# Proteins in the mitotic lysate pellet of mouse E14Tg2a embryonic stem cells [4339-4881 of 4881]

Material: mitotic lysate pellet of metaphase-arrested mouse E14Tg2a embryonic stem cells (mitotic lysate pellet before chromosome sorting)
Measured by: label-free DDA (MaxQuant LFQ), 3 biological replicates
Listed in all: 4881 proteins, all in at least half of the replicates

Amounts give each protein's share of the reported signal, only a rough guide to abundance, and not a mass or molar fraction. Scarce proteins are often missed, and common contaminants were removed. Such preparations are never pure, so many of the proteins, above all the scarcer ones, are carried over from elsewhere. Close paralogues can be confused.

rank	gene	share (ppm)	seen_in	usual_location
4339	Slc27a2	4.5	3/3	endoplasmic reticulum and peroxisome
4340	Clgn	4.5	3/3	endoplasmic reticulum
4341	Itch	4.4	3/3	cell membrane and cytoplasm
4342	Prpf40b	4.4	3/3	nucleus
4343	Cenpn	4.4	3/3	nucleus and chromosome
4344	Med12	4.4	3/3	nucleus
4345	Cdk13	4.4	3/3	nucleus
4346	Gpkow	4.4	3/3	nucleus
4347	Tpd52l1	4.4	3/3	
4348	Thbs1	4.4	3/3	secreted and cell surface
4349	Zik1	4.4	3/3	nucleus
4350	Vangl1	4.4	3/3	cell membrane
4351	Lin28b	4.4	3/3	nucleus and nucleolus
4352	Gpc1	4.4	3/3	cell membrane and endosome
4353	Edrf1	4.4	3/3	nucleus
4354	Farp1	4.4	3/3	cell membrane and synapse
4355	Spata13	4.4	3/3	cytoplasm and cell projection
4356	Hagh	4.4	3/3	mitochondrion and cytoplasm
4357	Wipi2	4.4	3/3	preautophagosomal structure membrane
4358	Meioc	4.4	3/3	cytoplasm and nucleus
4359	Trap1a	4.4	2/3	nucleus
4360	Slc25a31	4.4	3/3	mitochondrion and membrane
4361	Tbrg1	4.4	3/3	nucleus
4362	Dtnb	4.4	2/3	cytoplasm and postsynaptic density
4363	Epn2	4.3	3/3	cytoplasm
4364	Q3TQI7	4.3	2/3	nucleus and chromosome
4365	Phlda2	4.3	3/3	cytoplasm and membrane
4366	Smarcal1	4.3	3/3	nucleus
4367	Ccdc93	4.3	3/3	early endosome
4368	Zrsr2-ps1	4.3	3/3	nucleus
4369	Snapin	4.3	3/3	membrane and cytoplasm
4370	Cfap36	4.3	3/3	nucleus and cytoplasm
4371	Noa1	4.3	3/3	mitochondrion
4372	Znf280d	4.3	2/3	nucleus
4373	Acad11	4.3	3/3	peroxisome and mitochondrion
4374	Itm2b	4.3	3/3	Golgi and cell membrane
4375	Supt20h	4.3	3/3	
4376	Usp16	4.3	3/3	nucleus and cytoplasm
4377	Osbpl1a	4.3	3/3	late endosome
4378	Tonsl	4.2	3/3	nucleus and chromosome
4379	Pimreg	4.2	2/3	nucleus and nucleolus
4380	Sh3bgrl2	4.2	2/3	nucleus
4381	Kyat3	4.2	3/3	
4382	Mettl2	4.2	3/3	cytoplasm
4383	Tmed1	4.2	2/3	cell membrane and endoplasmic reticulum
4384	Rnf216	4.2	3/3	cytoplasm and cytoplasmic vesicle
4385	Med29	4.2	3/3	nucleus
4386	Vrk2	4.2	2/3	cytoplasm and endoplasmic reticulum
4387	Usf2	4.2	3/3	nucleus
4388	Rrn3	4.2	3/3	nucleus and nucleolus
4389	Gnaq	4.2	3/3	cell membrane and Golgi
4390	Fbxo5	4.2	3/3	nucleus and cytoplasm
4391	Eif2ak2	4.2	2/3	cytoplasm and nucleus
4392	Cnot7	4.1	3/3	nucleus and cytoplasm
4393	Ano6	4.1	2/3	cell membrane
4394	Six4	4.1	3/3	nucleus and cytoplasm
4395	Snx8	4.1	3/3	early endosome membrane
4396	Fnbp1	4.1	3/3	cytoplasm and cytoskeleton
4397	Itgav	4.1	3/3	cell membrane and cell junction
4398	Mto1	4.1	3/3	mitochondrion
4399	Src	4.1	2/3	cell membrane and mitochondrion
4400	Gsk3b	4.1	3/3	cytoplasm and nucleus
4401	Q5XFZ0	4.1	3/3	
4402	Ly75	4.1	3/3	membrane
4403	Ovca2	4.1	2/3	
4404	Pycr1	4.1	3/3	mitochondrion
4405	Dolpp1	4.1	2/3	endoplasmic reticulum
4406	Hexa	4	3/3	lysosome
4407	Ccp110	4	3/3	cytoplasm and cytoskeleton
4408	Mrpl32	4	3/3	mitochondrion
4409	Mtres1	4	3/3	mitochondrion
4410	Piwil2	4	3/3	cytoplasm
4411	Prodh	4	3/3	mitochondrion
4412	Tjp3	4	3/3	cell membrane and cell junction
4413	Lifr	4	3/3	cell membrane and secreted
4414	Tcf7l1	4	3/3	nucleus
4415	Xiap	4	3/3	cytoplasm and nucleus
4416	Xxylt1	4	3/3	endoplasmic reticulum
4417	Dctn6	4	3/3	cytoplasm and cytoskeleton
4418	Ttc33	4	3/3	
4419	Amfr	4	3/3	endoplasmic reticulum
4420	Polr3e	3.9	3/3	nucleus
4421	Card10	3.9	3/3	
4422	Sp2	3.9	3/3	nucleus
4423	Fam193b	3.9	3/3	cytoplasm and nucleus
4424	Mapk8/Mapk10	3.9	2/3	cytoplasm and nucleus
4425	Zbed6	3.9	3/3	nucleus and nucleolus
4426	Tom1l1	3.9	3/3	Golgi and endosome membrane
4427	Rab11fip5	3.9	2/3	cytoplasm and recycling endosome membrane
4428	Zbtb1	3.9	3/3	nucleus and nucleoplasm
4429	Npc1	3.9	3/3	late endosome membrane and lysosome
4430	Mybl2	3.9	2/3	nucleus
4431	Fbxo6	3.9	3/3	cytoplasm
4432	Poc1a	3.9	3/3	cytoplasm and cytoskeleton
4433	Krit1	3.9	3/3	cytoplasm and cytoskeleton
4434	Asl	3.9	3/3	
4435	Kif3a	3.9	2/3	cytoplasm and cytoskeleton
4436	Pcyt1b	3.9	3/3	endoplasmic reticulum and cytoplasm
4437	Nfya	3.9	3/3	nucleus
4438	Klhl22	3.9	3/3	cytoplasm and cytosol
4439	Ube2g2	3.9	3/3	endoplasmic reticulum and lipid droplet
4440	Nemp1	3.8	3/3	nucleus
4441	Ark2n	3.8	2/3	nucleus
4442	Lsm2	3.8	3/3	nucleus
4443	Trit1	3.8	3/3	mitochondrion and cytoplasm
4444	Arfgef1	3.8	3/3	cytoplasm and perinuclear region
4445	Rab27a	3.8	3/3	membrane and melanosome
4446	Xaf1	3.8	2/3	cytoplasm and nucleus
4447	Yju2b	3.8	3/3	nucleus
4448	Parg	3.8	3/3	nucleus
4449	Dctn4	3.8	3/3	cytoplasm and cytoskeleton
4450	Atxn3	3.8	3/3	nucleus and lysosome
4451	Dda1	3.8	2/3	
4452	Atpaf1	3.8	3/3	mitochondrion
4453	Prkag1	3.8	3/3	
4454	Ggnbp2	3.8	3/3	cytoplasmic vesicle
4455	Jam2	3.8	2/3	cell membrane and cell junction
4456	Nup42	3.7	2/3	nucleus and nuclear pore complex
4457	Srp19	3.7	3/3	cytoplasm and nucleus
4458	E2f6	3.7	3/3	nucleus
4459	Slc26a2	3.7	3/3	cell membrane and apical cell membrane
4460	Dusp3	3.7	3/3	nucleus and cytoplasm
4461	Wdr37	3.7	3/3	cytoplasm and nucleus
4462	Tipin	3.7	3/3	cytoplasm and nucleus
4463	Atg2b	3.7	2/3	preautophagosomal structure membrane and lipid droplet
4464	Ube2j1	3.7	2/3	endoplasmic reticulum
4465	Map4k5	3.7	3/3	cytoplasm
4466	Adprs	3.7	3/3	nucleus and cytoplasm
4467	Mgst3	3.7	2/3	mitochondrion
4468	Timm10b	3.7	3/3	mitochondrion
4469	Arfrp1	3.7	3/3	Golgi
4470	Nucb2	3.7	3/3	cytoplasm and perikaryon
4471	Sh3bp1	3.7	3/3	cell projection and cell junction
4472	Wdr35	3.7	3/3	cytoplasm and cytoskeleton
4473	Kif1c	3.7	3/3	cytoplasm and cytoskeleton
4474	Renbp	3.7	2/3	
4475	Stim1	3.7	3/3	cell membrane and endoplasmic reticulum
4476	Ercc2	3.7	2/3	nucleus and cytoplasm
4477	P0C913	3.7	3/3	
4478	Mus81	3.7	3/3	nucleus and nucleolus
4479	Dctd	3.6	3/3	
4480	Slc20a1	3.6	3/3	cell membrane
4481	R3hdm4	3.6	3/3	nucleus
4482	Dgat1	3.6	3/3	endoplasmic reticulum
4483	Rbm15b	3.6	3/3	nucleus and nucleoplasm
4484	Zyg11b	3.6	3/3	
4485	Kiaa1328	3.6	3/3	
4486	Snx9	3.6	3/3	cytoplasmic vesicle membrane and cell membrane
4487	Ptrhd1	3.6	3/3	
4488	Ece2	3.6	3/3	
4489	Ppp4r3b	3.6	3/3	cytoplasm and cytoskeleton
4490	Med11	3.6	3/3	nucleus
4491	Aldoc	3.6	3/3	
4492	Amdhd2	3.6	3/3	
4493	Stk11ip	3.6	3/3	cytoplasm
4494	Zfp90	3.6	3/3	nucleus
4495	Atp6v1d	3.6	2/3	membrane and cytoplasmic vesicle
4496	Bsdc1	3.6	2/3	
4497	Dip2b	3.6	3/3	cell projection and dendrite
4498	Sh3d19	3.6	3/3	cytoplasm
4499	Gpsm2	3.6	3/3	cytoplasm and cell cortex
4500	Apip	3.6	3/3	cytoplasm
4501	Maea	3.5	3/3	cytoplasm and nucleus
4502	Clk4	3.5	3/3	nucleus
4503	Cox20	3.5	3/3	mitochondrion
4504	Gltp	3.5	3/3	cytoplasm
4505	Dennd6a	3.5	3/3	recycling endosome and cytoplasm
4506	Slc27a1	3.5	3/3	cell membrane and mitochondrion
4507	Ercc1	3.5	3/3	nucleus
4508	Klf13	3.5	3/3	nucleus
4509	Limk2	3.5	2/3	cytoplasm and cytoskeleton
4510	Lxn	3.5	3/3	cytoplasm
4511	Tbc1d1	3.5	2/3	nucleus
4512	Caap1	3.5	3/3	
4513	Usp53	3.5	3/3	cell junction and tight junction
4514	Cdk6	3.5	3/3	cytoplasm and nucleus
4515	Exoc6b	3.5	3/3	
4516	Znf668	3.5	3/3	nucleus
4517	Trappc13	3.5	2/3	
4518	Mars2	3.5	2/3	mitochondrion
4519	Rprd1a	3.5	3/3	nucleus
4520	Tcf3	3.5	2/3	nucleus
4521	Nit1	3.5	3/3	mitochondrion and cytoplasm
4522	Galt	3.4	2/3	
4523	Atg16l1	3.4	2/3	cytoplasm and preautophagosomal structure membrane
4524	Sp3	3.4	2/3	nucleus and pml body
4525	Foxd3	3.4	3/3	nucleus
4526	Trappc11	3.4	3/3	Golgi
4527	Eme1	3.4	3/3	nucleus and nucleolus
4528	Ift46	3.4	3/3	cytoplasm and cytoskeleton
4529	Rbfa	3.4	2/3	mitochondrion
4530	Mapk9	3.4	3/3	cytoplasm and nucleus
4531	Epb41l4a	3.4	3/3	cytoplasm and cytoskeleton
4532	Tmem30a	3.4	3/3	membrane and cell membrane
4533	Zkscan3	3.4	3/3	nucleus and cytoplasm
4534	Terf1	3.4	3/3	nucleus and chromosome
4535	Cnot4	3.4	3/3	cytoplasm and nucleus
4536	Focad	3.4	2/3	cell junction and focal adhesion
4537	Lage3	3.4	3/3	cytoplasm and nucleus
4538	Plbd2	3.4	2/3	lysosome
4539	Thoc7	3.4	2/3	cytoplasm and nucleus
4540	Slc39a10	3.4	2/3	cell membrane and apical cell membrane
4541	Depdc7	3.3	3/3	
4542	Fbxo34	3.3	3/3	
4543	Cnnm4	3.3	3/3	cell membrane
4544	Arl2bp	3.3	3/3	cytoplasm and mitochondrion
4545	Tex30	3.3	3/3	
4546	Stat2	3.3	3/3	cytoplasm and nucleus
4547	Vwa5a	3.3	3/3	
4548	Psen1	3.3	2/3	endoplasmic reticulum and Golgi
4549	Net1	3.3	3/3	cytoplasm and nucleus
4550	Poglut2	3.3	3/3	endoplasmic reticulum
4551	Ago1	3.3	3/3	cytoplasm and p-body
4552	Ppp2r2d	3.3	3/3	cytoplasm
4553	Znf800	3.3	2/3	nucleus
4554	Ppcs	3.3	2/3	
4555	Commd1	3.3	2/3	nucleus and cytoplasm
4556	Pelo	3.3	3/3	cytoplasm
4557	Zfhx3	3.3	3/3	nucleus and cytoplasm
4558	Acox1	3.3	2/3	peroxisome
4559	Them6	3.3	3/3	secreted
4560	Ung	3.3	3/3	mitochondrion and nucleus
4561	Tgif1	3.3	3/3	nucleus
4562	Ndrg1	3.3	2/3	cytoplasm and cytosol
4563	Pnpo	3.3	2/3	
4564	Smyd2	3.3	3/3	cytoplasm and cytosol
4565	Ncam1	3.2	2/3	cell membrane
4566	Galnt1	3.2	3/3	Golgi and secreted
4567	Ndufb4	3.2	3/3	mitochondrion
4568	Aldh5a1	3.2	3/3	mitochondrion
4569	Prpf39	3.2	3/3	nucleus
4570	Sphk2	3.2	3/3	lysosome and cytoplasm
4571	Mtnd4	3.2	2/3	mitochondrion
4572	Rab3il1	3.2	3/3	
4573	Rad54b	3.2	3/3	nucleus
4574	Mtfr1	3.2	2/3	mitochondrion
4575	Tmem87a	3.2	3/3	cell membrane and Golgi
4576	Bnip3	3.2	2/3	mitochondrion
4577	Med30	3.2	3/3	nucleus
4578	Cbx2	3.2	3/3	nucleus and chromosome
4579	Nceh1	3.2	3/3	cell membrane and microsome
4580	Npat	3.2	3/3	nucleus
4581	Afg1l	3.2	3/3	mitochondrion
4582	Mrpl18	3.2	2/3	mitochondrion
4583	Dgke	3.2	2/3	membrane and cytoplasm
4584	Klf2	3.2	3/3	nucleus
4585	Dock1	3.2	3/3	cytoplasm and membrane
4586	Hspa13	3.2	2/3	microsome and endoplasmic reticulum
4587	Vangl2	3.2	3/3	cell membrane
4588	Traf2	3.1	2/3	cytoplasm
4589	Tbp/Tbpl2	3.1	3/3	nucleus
4590	Junb	3.1	2/3	nucleus
4591	Pitpnc1	3.1	3/3	cytoplasm and nucleus
4592	Cep57l1	3.1	3/3	cytoplasm and cytoskeleton
4593	Uxs1	3.1	2/3	Golgi
4594	Fis1	3.1	3/3	mitochondrion and peroxisome
4595	Dyrk1a	3.1	2/3	nucleus
4596	Ap3s2	3.1	2/3	Golgi and cytoplasmic vesicle membrane
4597	Casp8ap2	3.1	3/3	cytoplasm and nucleus
4598	Dnajc16	3.1	3/3	endoplasmic reticulum
4599	Frmd4a	3.1	3/3	cytoplasm and cytoskeleton
4600	Clp1	3.1	2/3	nucleus
4601	Cobll1	3.1	2/3	
4602	Vps45	3.1	3/3	Golgi and endosome membrane
4603	Otulin	3.1	3/3	cytoplasm
4604	Q80WR5	3.1	2/3	nucleus
4605	Usp1	3.1	3/3	nucleus
4606	Kdm6a/Uty	3.1	3/3	nucleus
4607	Heatr5a	3	3/3	
4608	Arl2	3	3/3	mitochondrion and cytoplasm
4609	Rev1	3	3/3	nucleus
4610	Psmf1	3	3/3	cytoplasm and endoplasmic reticulum
4611	Bet1	3	2/3	endoplasmic reticulum and Golgi
4612	Ccdc97	3	3/3	nucleus
4613	Atg4b	3	2/3	cytoplasm and cytosol
4614	Alkbh7	3	2/3	mitochondrion
4615	B4galt1	3	2/3	Golgi and cell membrane
4616	Asb6	3	2/3	cytoplasm
4617	Taf1	3	2/3	nucleus
4618	Cdc37l1	3	3/3	cytoplasm
4619	Usp30	3	3/3	mitochondrion
4620	Mtcl3	3	3/3	membrane
4621	Syne4	3	2/3	nucleus
4622	Vps53	3	3/3	Golgi and endosome membrane
4623	Chuk	3	3/3	cytoplasm and nucleus
4624	Ubn1	3	3/3	nucleus and nucleoplasm
4625	Tspan31	3	2/3	membrane
4626	Rilpl1	3	3/3	cytoplasm and cytosol
4627	Ireb2	3	2/3	cytoplasm
4628	Clcn5	3	2/3	Golgi and endosome membrane
4629	Ccser2	3	3/3	cytoplasm and cytoskeleton
4630	Nek1	3	3/3	nucleus and cytoplasm
4631	Vps39	3	2/3	cytoplasm and lysosome
4632	Phldb1	3	3/3	
4633	Hunk	3	3/3	
4634	Mutyh	3	3/3	nucleus and mitochondrion
4635	Taf2	3	3/3	nucleus
4636	Recql	2.9	3/3	nucleus
4637	Rbmx2	2.9	2/3	nucleus
4638	Esrp1	2.9	3/3	nucleus
4639	Fbxl6	2.9	2/3	
4640	Uap1	2.9	2/3	cytoplasm and cytosol
4641	Q91V76	2.9	3/3	nucleus and cytoplasm
4642	Vps37b	2.9	3/3	late endosome membrane
4643	Chmp6	2.9	2/3	endomembrane system and endosome membrane
4644	Zswim8	2.9	3/3	cytoplasm and cytosol
4645	Aftph	2.9	2/3	cytoplasm and perinuclear region
4646	Q8R092	2.9	3/3	membrane and Golgi
4647	Ube2f	2.9	2/3	
4648	Phf12	2.9	3/3	nucleus
4649	B4galt5/B4galt6	2.8	3/3	Golgi
4650	Ccdc28b	2.8	3/3	cytoplasm and cytoskeleton
4651	Kat6a	2.8	3/3	nucleus and nucleolus
4652	Cenpx	2.8	2/3	nucleus and chromosome
4653	Efhd1	2.8	2/3	mitochondrion
4654	Arfgap3	2.8	3/3	cytoplasm and Golgi
4655	Epc1	2.8	3/3	nucleus and cytoplasm
4656	Hacd3	2.8	2/3	endoplasmic reticulum
4657	Abhd17b	2.8	3/3	cell membrane and recycling endosome membrane
4658	Numb	2.8	2/3	cell membrane and endosome membrane
4659	Triap1	2.8	2/3	mitochondrion
4660	Siva1	2.8	3/3	cytoplasm and nucleus
4661	Fhod1	2.8	2/3	cytoplasm and cytosol
4662	Fam32a	2.8	2/3	nucleus
4663	Ugp2	2.8	2/3	cytoplasm
4664	Mavs	2.8	3/3	mitochondrion and peroxisome
4665	Cbs	2.8	3/3	cytoplasm and nucleus
4666	Nxn	2.7	3/3	cytoplasm and cytosol
4667	Naprt	2.7	3/3	cytoplasm and cytosol
4668	Setd5	2.7	2/3	nucleus and chromosome
4669	Fastkd1	2.7	3/3	mitochondrion
4670	Tmem63b	2.7	3/3	cell membrane and endoplasmic reticulum
4671	Mettl18	2.7	3/3	cytoplasm and cytosol
4672	Rhox5	2.7	3/3	nucleus
4673	Optn	2.7	3/3	cytoplasm and perinuclear region
4674	Fzd7	2.7	3/3	cell membrane and endosome membrane
4675	Rdh13	2.7	2/3	mitochondrion
4676	Dhrs13	2.7	3/3	secreted
4677	Stk17b	2.7	2/3	nucleus and cell membrane
4678	Gpd1l	2.6	3/3	cytoplasm
4679	Polr2m	2.6	3/3	nucleus
4680	Znrf2	2.6	3/3	endosome membrane and lysosome
4681	Cep41	2.6	2/3	cytoplasm and cytoskeleton
4682	Sos1/Sos2	2.6	2/3	
4683	Pdpr	2.6	3/3	mitochondrion
4684	Elmo1	2.6	3/3	cytoplasm and cell membrane
4685	Rhog	2.6	2/3	cell membrane
4686	Bin2	2.6	2/3	cytoplasm and cell projection
4687	Stag3	2.6	3/3	nucleus and chromosome
4688	Pms2	2.6	2/3	nucleus
4689	Suds3	2.6	3/3	nucleus
4690	Golm2	2.6	3/3	membrane
4691	Sema4b	2.6	2/3	membrane
4692	Emc4	2.6	3/3	endoplasmic reticulum
4693	Isca1	2.6	3/3	mitochondrion
4694	Depdc1b	2.5	2/3	
4695	Stx4	2.5	2/3	cell membrane and cell projection
4696	Smg9	2.5	3/3	
4697	Slc12a9	2.5	2/3	cell membrane and lysosome
4698	Akap17b	2.5	2/3	nucleus
4699	Med21	2.5	3/3	nucleus
4700	Pars2	2.5	2/3	mitochondrion
4701	Ptk2b	2.5	3/3	cytoplasm and perinuclear region
4702	Abhd5	2.5	3/3	cytoplasm and lipid droplet
4703	Ankib1	2.5	3/3	
4704	Plekha6	2.5	3/3	
4705	Znf771	2.5	2/3	nucleus
4706	Rela	2.5	2/3	nucleus and cytoplasm
4707	Fhl3	2.5	3/3	nucleus and cytoplasm
4708	Snrnp48	2.5	2/3	nucleus
4709	Mapk13	2.5	3/3	
4710	Pcyt2	2.4	2/3	
4711	Pdpn	2.4	2/3	membrane and cell projection
4712	Mreg	2.4	2/3	apical cell membrane and melanosome membrane
4713	Lsm11	2.4	3/3	nucleus
4714	Pip5k1a	2.4	3/3	cell membrane and cytoplasm
4715	Cpeb4	2.4	3/3	cytoplasm and cell projection
4716	Mroh2a	2.4	2/3	
4717	Q91WD4	2.4	3/3	
4718	Tspan9	2.4	2/3	membrane
4719	Pla2g12a	2.4	3/3	secreted and cytoplasm
4720	Commd10	2.4	3/3	cytoplasm and nucleus
4721	Tpp1	2.3	2/3	lysosome and melanosome
4722	Shroom4	2.3	2/3	cytoplasm and cytoskeleton
4723	Usp33	2.3	2/3	cytoplasm and perinuclear region
4724	Inpp1	2.3	2/3	
4725	Kin	2.3	3/3	nucleus and cytoplasm
4726	Tagln	2.3	2/3	cytoplasm
4727	Psmc3ip	2.3	3/3	nucleus
4728	Atpaf2	2.3	2/3	mitochondrion
4729	Ccnl1	2.3	2/3	nucleus and nucleoplasm
4730	Fsd1	2.3	2/3	cytoplasm and cytoskeleton
4731	Pxk	2.3	3/3	cytoplasm and cell membrane
4732	Mrm3	2.3	2/3	mitochondrion
4733	Amd1/Amd2	2.3	3/3	
4734	Opa3	2.3	2/3	mitochondrion
4735	Clmn	2.3	2/3	membrane and cytoplasm
4736	Gopc	2.3	3/3	cytoplasm and Golgi
4737	Myd88	2.3	3/3	cytoplasm and nucleus
4738	Mettl6	2.3	2/3	cytoplasm and nucleus
4739	Atm	2.2	2/3	nucleus and cytoplasmic vesicle
4740	Steap2	2.2	3/3	cell membrane and endosome membrane
4741	Pole2	2.2	2/3	nucleus
4742	Dgka	2.2	2/3	cytoplasm and cytosol
4743	S100pbp	2.2	3/3	nucleus
4744	Rnf7	2.2	3/3	cytoplasm and nucleus
4745	Mtmr3	2.2	2/3	cytoplasm and cytosol
4746	Cdc6	2.2	3/3	nucleus and cytoplasm
4747	Mettl14	2.2	3/3	nucleus
4748	Lin9	2.2	3/3	nucleus and nucleoplasm
4749	Zmiz2/Zmiz1	2.2	3/3	nucleus
4750	Rbp1	2.2	2/3	cytoplasm and lipid droplet
4751	Ncoa6	2.2	2/3	nucleus
4752	Rps6kb1	2.2	2/3	cytoplasm and synapse
4753	Ydjc	2.2	2/3	
4754	Prkd2/Prkd3	2.2	3/3	cytoplasm and cell membrane
4755	Plch1	2.2	2/3	cytoplasm and membrane
4756	B9d1	2.2	2/3	cytoplasm and cytoskeleton
4757	Csnk1g1	2.2	2/3	cytoplasm
4758	Fhip1b	2.2	2/3	
4759	Gata4	2.1	2/3	nucleus
4760	Arhgap31	2.1	3/3	cell projection and lamellipodium
4761	Stil	2.1	3/3	cytoplasm and cytosol
4762	Fam3a/Fam3d	2.1	3/3	secreted
4763	Togaram1	2.1	3/3	cell projection and cilium
4764	Septin10	2.1	2/3	cytoplasm and cytoskeleton
4765	Malsu1	2.1	3/3	mitochondrion
4766	Repin1	2.1	3/3	nucleus and cytoplasm
4767	Wnk3	2.1	2/3	cytoplasm
4768	Ldah	2.1	2/3	lipid droplet and endoplasmic reticulum
4769	Kirrel2	2.1	2/3	cell membrane
4770	Ift20	2.1	3/3	Golgi and cytoplasm
4771	Hrob	2.1	2/3	nucleus and chromosome
4772	Mical1	2.1	2/3	cytoplasm and cytoskeleton
4773	Chpf	2.1	2/3	Golgi and cytoplasm
4774	Wdr70	2.1	3/3	
4775	Klhl7	2	2/3	nucleus and cytoplasm
4776	Ghdc	2	2/3	endoplasmic reticulum and nucleus
4777	Rufy3	2	3/3	cytoplasm and endomembrane system
4778	Zc3hav1l	2	2/3	
4779	Dnajc1	2	3/3	endoplasmic reticulum and nucleus
4780	Susd2	2	2/3	cell membrane
4781	Wee1	2	2/3	nucleus
4782	Mbtps1	2	2/3	endoplasmic reticulum and Golgi
4783	Fermt3	2	2/3	cell projection and podosome
4784	Dffa	1.9	3/3	cytoplasm
4785	Lztfl1	1.9	2/3	cytoplasm
4786	Dhx57	1.9	3/3	
4787	Alg9	1.9	2/3	endoplasmic reticulum
4788	Inpp5f	1.9	2/3	membrane and clathrin-coated pit
4789	Mcf2l	1.9	2/3	cytoplasm and cell membrane
4790	Q8K2W9	1.9	2/3	secreted
4791	Gtf3c6	1.9	2/3	nucleus
4792	Ntn1	1.9	2/3	secreted and cytoplasm
4793	Bmper	1.9	2/3	secreted
4794	Rims2	1.9	2/3	synapse and synaptosome
4795	Ppfibp2	1.9	3/3	
4796	Prdm10	1.9	2/3	nucleus
4797	Hint3	1.9	2/3	cytoplasm and nucleus
4798	Gpalpp1	1.9	2/3	
4799	Fbxo38	1.9	3/3	cytoplasm and cytosol
4800	Prkrip1	1.8	2/3	nucleus and nucleolus
4801	Prxl2b	1.8	2/3	cytoplasm and cytosol
4802	Tgm2	1.8	2/3	cytoplasm and cytosol
4803	Arid1b	1.8	2/3	nucleus
4804	Dse	1.8	2/3	endoplasmic reticulum and Golgi
4805	Thap12	1.8	3/3	
4806	Dzip3	1.8	2/3	cytoplasm
4807	Bend5	1.8	2/3	
4808	Gtsf1l	1.8	3/3	
4809	Gpa33	1.8	2/3	membrane
4810	Trex1	1.8	3/3	nucleus and cytoplasm
4811	Tnip1	1.7	2/3	cytoplasm and nucleus
4812	Polg	1.7	3/3	mitochondrion
4813	Smtnl2	1.7	2/3	
4814	Brip1	1.7	2/3	nucleus and cytoplasm
4815	Steep1	1.7	2/3	cytoplasm and endoplasmic reticulum
4816	Rad51ap1	1.7	2/3	chromosome and nucleus
4817	Zfand5	1.7	2/3	cytoplasm
4818	Trmu	1.7	3/3	mitochondrion
4819	Lrrc42	1.7	2/3	
4820	Znf687	1.6	2/3	cytoplasm and nucleus
4821	Bet1l	1.6	2/3	Golgi
4822	Mpdz	1.6	2/3	cell membrane and apical cell membrane
4823	Snapc3	1.6	2/3	nucleus
4824	Rsbn1	1.6	2/3	nucleus
4825	Dnmbp	1.6	2/3	cytoplasm and Golgi
4826	Abraxas1	1.6	2/3	nucleus
4827	Ada	1.6	2/3	cell membrane and cell junction
4828	Ube2j2	1.6	2/3	endoplasmic reticulum
4829	Prkcd	1.6	2/3	cytoplasm and perinuclear region
4830	Mbd4	1.5	2/3	nucleus
4831	Qsox2	1.5	2/3	membrane
4832	Gxylt1	1.5	3/3	membrane
4833	Diaph2	1.5	2/3	
4834	Tiam1	1.5	2/3	cell junction and cell membrane
4835	Ccdc51	1.5	3/3	mitochondrion
4836	Exo1	1.5	2/3	nucleus
4837	Rbl1	1.5	2/3	nucleus
4838	Tjap1	1.4	2/3	Golgi and cell junction
4839	Pdcd7	1.4	2/3	nucleus
4840	Ipo13	1.4	2/3	cytoplasm and nucleus
4841	Hinfp	1.4	2/3	nucleus
4842	Tatdn3	1.4	2/3	nucleus
4843	Etv3	1.4	2/3	nucleus
4844	Gtf3a	1.4	2/3	nucleus
4845	Sugp2	1.4	2/3	nucleus
4846	Fadd	1.4	2/3	cytoplasm
4847	Exoc6	1.4	2/3	cytoplasm and perinuclear region
4848	Rufy1	1.4	2/3	early endosome membrane
4849	Znf260	1.3	2/3	nucleus
4850	Klc4	1.3	2/3	cytoplasm and cytoskeleton
4851	Rxrb/Rxrg/Rxra	1.3	2/3	nucleus and cytoplasm
4852	Rad17	1.3	2/3	nucleus and chromosome
4853	Ssh2	1.3	2/3	cytoplasm and cytoskeleton
4854	Slc13a5	1.3	2/3	cell membrane
4855	Lrp6	1.2	3/3	cell membrane and endoplasmic reticulum
4856	Gtf2h3	1.2	2/3	nucleus
4857	Slf1	1.2	2/3	nucleus and cytoplasm
4858	Q3TTL0	1.2	2/3	
4859	Lrba	1.2	2/3	cell membrane and endoplasmic reticulum
4860	Setd6	1.2	2/3	nucleus
4861	Dcun1d3	1.2	2/3	cell membrane and cytoplasm
4862	Khnyn	1.2	2/3	
4863	Zranb3	1.2	2/3	nucleus and chromosome
4864	Arhgap39	1.1	2/3	nucleus
4865	Camsap2	1.1	2/3	cytoplasm and cytoskeleton
4866	Dusp6/Dusp7	1.1	2/3	cytoplasm
4867	Fhip2b	1.1	2/3	
4868	Dmxl1	1.1	3/3	
4869	Gan	1.1	2/3	cytoplasm and cytoskeleton
4870	Gmcl1	1	2/3	nucleus
4871	Adam9	1	2/3	cell membrane
4872	Znf148	0.93	2/3	nucleus
4873	R3hcc1l	0.93	2/3	
4874	Traip	0.91	2/3	nucleus and nucleoplasm
4875	Serpine2	0.88	2/3	secreted and extracellular space
4876	Znf526	0.86	2/3	nucleus
4877	Pik3cb	0.83	2/3	cytoplasm and nucleus
4878	Rbm44	0.72	2/3	cytoplasm
4879	Coro7	0.69	2/3	Golgi and cytoplasmic vesicle
4880	Padi2	0.68	2/3	cytoplasm
4881	Iqcc	0.68	2/3	